Plasmodium falciparum PF3D7_0418600 – Regulator of chromosome condensation, putative

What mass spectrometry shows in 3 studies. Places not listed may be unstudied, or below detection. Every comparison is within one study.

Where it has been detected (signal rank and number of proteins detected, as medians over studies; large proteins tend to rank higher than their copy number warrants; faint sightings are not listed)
gametocytes — rank 2500 of 4300 (1 study)
cultured cells — rank 2300 of 3500 (1 study)

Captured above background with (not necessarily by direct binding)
PhIL1-BirA-GFP with biotin vs wild-type 3D7 with biotin, in streptavidin pull-downs from Plasmodium falciparum PfPhIL1-BirA-GFP blood-stage parasites vs streptavidin pull-downs from Plasmodium falciparum 3D7 blood-stage parasites: 3-fold (n=2)